== C05D11.5 (Putative hydroxypyruvate isomerase), Caenorhabditis elegans ==

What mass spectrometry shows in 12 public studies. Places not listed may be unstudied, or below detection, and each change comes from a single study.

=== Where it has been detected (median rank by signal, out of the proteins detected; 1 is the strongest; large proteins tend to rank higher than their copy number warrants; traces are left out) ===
- young adult [rank 2200 of 4900 (1 study)]
- larva [rank 1900 of 3300 (1 study)]
- dauer larva [rank 2000 of 3100 (1 study)]
- whole body [rank 2900 of 5100 (4 studies, 2100 to 3600)]
- whole animal [rank 2600 of 4100 (2 studies, 1400 to 3800)]
- L4 larva [rank 3900 of 6000 (1 study)]

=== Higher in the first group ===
- added Sip1 vs no added chaperone, in insoluble fraction of lysate from non-synchronized hsp-17 deletion Caenorhabditis elegans heated at 37 °C: 2.2x (n=4)
- daf-2(e1370) vs wild type, both at day 15 of adulthood, in whole adult C. elegans worms: quantified only in daf-2 day 15 (n=4)
- ncl-1 RNAi vs control RNAi at adult day 6, in whole adult Caenorhabditis elegans worms fed E. coli HT115: 1.5x (n=5)
- metformin (100 mM) vs untreated, in wild-type worms, in whole wild-type Caenorhabditis elegans worms grown on E. coli: 1.5x (n=3)

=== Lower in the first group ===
- day 6 vs day 0, wild type, in insoluble protein aggregates from Caenorhabditis elegans: 1.9x (n=3)
- ufd-3 mutant vs wild type, in whole Caenorhabditis elegans worms: 2.7x (n=3)
- added Sip1 vs no added chaperone, in soluble fraction of lysate from non-synchronized hsp-17 deletion Caenorhabditis elegans heated at 37 °C: 2.7x (n=4)
- day 15 vs day 1 of adulthood, wild type, in whole adult C. elegans worms: quantified only in WT day 1 (n=4)
- adult day 12 vs adult day 2, both control RNAi, in whole adult Caenorhabditis elegans worms fed E. coli HT115: 2.1x (n=5)